# Serine/threonine-protein kinase VRK2 (VRK2), Homo sapiens (entries 1 to 175 of 350)

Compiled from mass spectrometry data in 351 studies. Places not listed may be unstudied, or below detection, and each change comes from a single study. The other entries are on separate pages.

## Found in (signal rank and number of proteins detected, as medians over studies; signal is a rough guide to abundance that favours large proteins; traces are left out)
mesangial cells	no. 1700 of 6800 (1 study)
blastocyst	no. 1600 of 5800 (1 study)
2-cell embryo	no. 1700 of 6100 (1 study)
OV231 cells	no. 1900 of 7200 (1 study)
germinal vesicle oocytes	no. 1900 of 6000 (1 study)
cultured breast cell line	no. 2000 of 6900 (1 study)
TIG-3 cells	no. 2100 of 6700 (1 study)
NT2-D1 cells	no. 1800 of 5000 (1 study)
LS1034 cells	no. 2500 of 7900 (1 study)
RC-K8 cells	no. 2500 of 7800 (1 study)
U2OS cells	no. 2300 of 6500 (14 studies, middle half 1800 to 2800)
ERα-CALUX cells	no. 2000 of 4700 (1 study)
OCI-Ly1 cells	no. 2600 of 7900 (1 study)
A549 cells (Homo sapiens with Simian adenovirus Y25 with Severe acute respiratory syndrome coronavirus 2)	no. 2400 of 6400 (1 study)
Hs 578T cells	no. 2300 of 5800 (1 study)
SK-MEL-239 cells	no. 2100 of 4700 (1 study)
MRC-5 cells	no. 1800 of 3500 (1 study)
dermal microvascular endothelial cells	no. 2600 of 6500 (1 study)
urothelial cells	no. 2800 of 7500 (1 study)
Caco-2 cells (Homo sapiens with Severe acute respiratory syndrome coronavirus 2)	no. 2800 of 7400 (1 study)
iPSC-derived midbrain progenitor cells	no. 2600 of 6700 (1 study)
Caco-2 cells	no. 2800 of 7400 (1 study)
urothelial cells (Homo sapiens with BK polyomavirus)	no. 2800 of 7500 (1 study)
articular chondrocytes	no. 2800 of 7200 (1 study)
A549 cells (Homo sapiens with Influenza A virus)	no. 3100 of 8800 (2 studies, 2900 to 3300)
fibroblasts (Homo sapiens with human cytomegalovirus)	no. 2700 of 6600 (1 study)
PEO1 cells	no. 2700 of 6300 (1 study)
DLD-1 cells	no. 2700 of 6600 (5 studies, 1600 to 4300)
SK-BR-3 cells	no. 2600 of 5600 (1 study)
dermal lymphatic endothelial cells	no. 2300 of 4600 (1 study)
HFFF-TERT fibroblasts	no. 2900 of 6900 (2 studies, 2800 to 2900)
N/TERT-1 keratinocytes	no. 2900 of 6900 (1 study)
HFFF2 cells (Homo sapiens with Human betaherpesvirus 5)	no. 2900 of 6800 (1 study)
OV81.2 cells	no. 2900 of 7200 (1 study)
T47D cells	no. 2600 of 5600 (1 study)
HFFF-TERT fibroblasts (Homo sapiens with Vaccinia virus)	no. 2900 of 6900 (2 studies, 2800 to 3000)
MDA-MB-231-LM2 cells	no. 2600 of 5600 (1 study)
MEL202 R625G-DEG cells	no. 3100 of 7900 (1 study)
proximal tubular epithelial cells	no. 2800 of 6400 (1 study)
SU.86.86 cells	no. 3200 of 7900 (1 study)
iPSC-derived cardiac cells	no. 3000 of 6800 (1 study)
renal proximal tubular epithelial cells	no. 3100 of 7500 (1 study)
renal proximal tubular epithelial cells (Homo sapiens with BK polyomavirus)	no. 3100 of 7500 (1 study)
embryoid bodies	no. 3100 of 7200 (1 study)
prostate cancer cells	no. 3600 of 9600 (1 study)
CD4+ T cells	no. 3200 of 7700 (1 study)
fibroblasts	no. 3200 of 7300 (3 studies, 2900 to 4000)
ARPE-19 cells	no. 3400 of 8300 (1 study)
HUVEC-CS cells	no. 2900 of 5900 (1 study)
Calu-3 cells (Homo sapiens with Severe acute respiratory syndrome coronavirus 2)	no. 3200 of 7400 (3 studies, 3100 to 5100)
A549-hACE2 cells	no. 3100 of 6700 (1 study)
A549-hACE2 cells (Homo sapiens with Severe acute respiratory syndrome coronavirus 2)	no. 3100 of 6700 (1 study)
Huh7 cells (Homo sapiens with Severe acute respiratory syndrome coronavirus 2)	no. 3300 of 7600 (1 study)
HAP1 cells	no. 3200 of 7100 (9 studies, middle half 2900 to 3900)
HFFF-TERT fibroblasts (Homo sapiens with Human betaherpesvirus 5)	no. 3200 of 7000 (2 studies, 2600 to 3700)
Panc-1 cells	no. 3100 of 6600 (5 studies, 2500 to 3700)
foreskin fibroblasts	no. 3300 of 7200 (1 study)
fibroblasts (Homo sapiens with Human betaherpesvirus 5)	no. 3200 of 6900 (1 study)
GP2d cells	no. 3200 of 6700 (1 study)
BT-20 cells	no. 3500 of 8100 (1 study)
LM2 cells	no. 3400 of 7400 (1 study)
OVCAR-3 cells	no. 3700 of 8700 (2 studies, 2600 to 4700)
Huh7 cells	no. 3400 of 7600 (7 studies, 2200 to 4200)
CuFi-5 cells	no. 2400 of 3700 (1 study)
WM239A cells	no. 3300 of 7200 (1 study)
K562 cells	no. 3400 of 7200 (14 studies, middle half 2900 to 4000)
D283 Med cells	no. 3900 of 9600 (1 study)
embryonic stem cells	no. 3300 of 7100 (4 studies, 2900 to 4900)
iPSC-derived endothelial cells	no. 3300 of 6700 (1 study)
1321N1 cells	no. 4200 of 11000 (1 study)
organotypic epidermis	no. 3300 of 6700 (1 study)
H441 cells	no. 3600 of 7700 (2 studies, 3500 to 3600)
DU145 cells	no. 3200 of 6200 (2 studies, 2100 to 4200)
A549-ACE2 cells	no. 3200 of 6300 (1 study)
HaCaT cells (Homo sapiens with Human alphaherpesvirus 1)	no. 3100 of 5800 (1 study)
KBM-7 cells	no. 3500 of 7500 (1 study)
THP-1 cells	no. 3100 of 5900 (3 studies, 2600 to 4500)
lung microvascular endothelial cells	no. 2800 of 4600 (1 study)
cholangiocytes	no. 3500 of 7500 (1 study)
BT-474 cells	no. 3600 of 7700 (2 studies, 2500 to 4700)
293T cells	no. 3600 of 7600 (1 study)
HFF-1 cells (Homo sapiens with Human betaherpesvirus 5)	no. 3000 of 5100 (1 study)
A549 cells	no. 3500 of 6900 (19 studies, middle half 3000 to 4100)
urothelial tumoroids	no. 2600 of 3800 (1 study)
293T cells (Homo sapiens with Severe acute respiratory syndrome coronavirus 2)	no. 3700 of 7600 (1 study)
22Rv1 cells	no. 3300 of 6000 (3 studies, 3200 to 4100)
SUM159PT cells	no. 3200 of 5600 (3 studies, 2600 to 3300)
A549 cells (Homo sapiens with Human adenovirus C serotype 5)	no. 3200 of 5600 (1 study)
LS180 cells	no. 4400 of 11000 (1 study)
bladder cancer cell lines	no. 3000 of 4900 (1 study)
HFF-1 cells	no. 3600 of 7200 (2 studies, 3100 to 4100)
KYSE-270 cells	no. 3900 of 8300 (1 study)
HaCaT cells	no. 3900 of 8400 (3 studies, 3000 to 4500)
HCT116 cells	no. 3500 of 6700 (17 studies, middle half 3200 to 3700)
NCI-H1568 cells	no. 3600 of 7200 (1 study)
HUVEC	no. 3700 of 7500 (4 studies, 2500 to 5300)
RKO cells	no. 3600 of 7000 (1 study)
MIA PaCa-2 cells	no. 3600 of 6800 (5 studies, 2300 to 4100)
HFFF2 cells	no. 3600 of 6700 (1 study)
HBEC3-KT cells	no. 3000 of 4600 (1 study)
Calu-3 cells	no. 3800 of 7400 (2 studies, 2600 to 4900)
valve interstitial cells	no. 3800 of 7600 (1 study)
umbilical vein endothelial cells	no. 3400 of 5900 (2 studies, 3300 to 3400)
Huh7 cells (Homo sapiens with SARS coronavirus)	no. 3600 of 6500 (1 study)
MDA-MB-468 cells	no. 3600 of 6700 (3 studies, 1900 to 4200)
mammary xenograft tumor (Homo sapiens with Mus musculus)	no. 4000 of 8300 (1 study)
trophectoderm-like cells	no. 4100 of 8600 (1 study)
trophoblast stem cells	no. 3000 of 4400 (1 study)
VL-17A cells	no. 3500 of 6100 (1 study)
NALM-6 cells	no. 4000 of 8100 (1 study)
1BR3-hTERT cells	no. 3900 of 7400 (1 study)
LS174T cells	no. 3500 of 6000 (1 study)
Hep3B2.1-7 cells	no. 3700 of 6600 (1 study)
melanoma	no. 3900 of 7300 (1 study)
K029A cells	no. 3700 of 6600 (1 study)
MCF7 cells	no. 4000 of 7700 (6 studies, 3300 to 5300)
MCF10A cells	no. 3700 of 6800 (4 studies, 2300 to 5100)
SK-OV-3 cells	no. 3200 of 4900 (1 study)
H460 cells	no. 3700 of 6500 (1 study)
SK-MEL-28 cells	no. 4700 of 11000 (1 study)
colorectal cancer organoids	no. 3600 of 6300 (2 studies, 3300 to 3900)
SW480 cells	no. 4200 of 8200 (4 studies, 3400 to 6100)
Huh7 cells (Homo sapiens with MERS coronavirus)	no. 3800 of 6900 (1 study)
SNU-C5 cells (Homo sapiens with Escherichia coli)	no. 4400 of 9100 (1 study)
fibroblasts (Homo sapiens with Murine respirovirus)	no. 4000 of 7300 (1 study)
bronchial epithelial cells (Homo sapiens with Severe acute respiratory syndrome coronavirus 2)	no. 3400 of 5400 (1 study)
iPSC-derived neurons	no. 3700 of 6300 (2 studies, 2200 to 5300)
LNCaP cells	no. 4000 of 7400 (2 studies)
bronchial epithelial cells (Homo sapiens with Severe acute respiratory syndrome-related coronavirus)	no. 3500 of 5400 (1 study)
granulosa cells	no. 3200 of 4600 (1 study)
induced pluripotent stem cells	no. 4200 of 7800 (12 studies, middle half 2900 to 4600)
SNU-C5 cells	no. 4200 of 8000 (1 study)
Flp-In T-REx 293 cells	no. 4300 of 8300 (1 study)
bronchial epithelial cells	no. 3500 of 5500 (1 study)
iPSC-derived cardiomyocytes	no. 3800 of 6400 (4 studies, 3600 to 4100)
Panc 10.05 cells	no. 3500 of 5500 (1 study)
U-937 cells	no. 3500 of 5500 (2 studies, 2600 to 4500)
dermal fibroblasts	no. 3600 of 5900 (5 studies, 3100 to 4400)
A549-ACE2 cells (Homo sapiens with Severe acute respiratory syndrome coronavirus 2)	no. 3700 of 6000 (2 studies, 3400 to 4000)
A2780 cells	no. 3800 of 6300 (2 studies, 3100 to 4400)
SKOV3-IP1 cells	no. 3800 of 6300 (1 study)
NCI-H2030 cells	no. 3800 of 6500 (2 studies, 3200 to 4500)
pancreatic cancer cells	no. 3700 of 5900 (2 studies, 2700 to 4700)
kidney tubular epithelial cells	no. 4600 of 9200 (1 study)
colorectal tumor	no. 4300 of 8000 (2 studies, 2400 to 6300)
bone marrow mesenchymal stem cells	no. 4100 of 7100 (1 study)
HT-1080 cells	no. 4500 of 8500 (2 studies, 4200 to 4800)
HepG2 cells	no. 4400 of 8200 (7 studies, 3900 to 5000)
MCF7 and T47D cells	no. 4200 of 7400 (1 study)
stem cell-derived cerebral organoids	no. 3700 of 5600 (1 study)
COR-L24 cells	no. 4600 of 8500 (1 study)
giant cell tumor of bone cells	no. 4200 of 7000 (1 study)
NCI-H1975 cells	no. 4400 of 7900 (1 study)
A375 cells	no. 4600 of 8500 (2 studies, 4200 to 5000)
IGROV1 cells	no. 3600 of 5200 (1 study)
cultured cancer cells	no. 4600 of 8300 (1 study)
HCT-15 cells	no. 3700 of 5400 (1 study)
colon cancer cells	no. 3900 of 6100 (1 study)
AsPC-1 cells	no. 4100 of 6700 (1 study)
mesenchymal stem cells	no. 4200 of 6900 (2 studies, 3500 to 4900)
endothelial colony forming cells	no. 4600 of 8300 (1 study)
IMR-90 cells	no. 4400 of 7500 (1 study)
HMy2.C1R cells	no. 4500 of 7700 (1 study)
TT cells	no. 4600 of 8100 (1 study)
SaOS-2 cells	no. 4300 of 7000 (1 study)
blood outgrowth endothelial cells	no. 4700 of 8300 (1 study)
SNU-423 cells	no. 4200 of 6600 (1 study)
SW620 cells	no. 4400 of 7200 (2 studies, 4300 to 4600)
Ramos cells	no. 4300 of 6600 (1 study)
TEX cells	no. 4300 of 6800 (1 study)
pericytes	no. 4300 of 6500 (1 study)
SD-1 cells	no. 4000 of 5700 (1 study)
PC-3 cells	no. 4600 of 7700 (2 studies, 3200 to 6100)
MV4-11 cells	no. 4300 of 6700 (3 studies, 2200 to 5000)
transplanted colon organoids	no. 4300 of 6700 (1 study)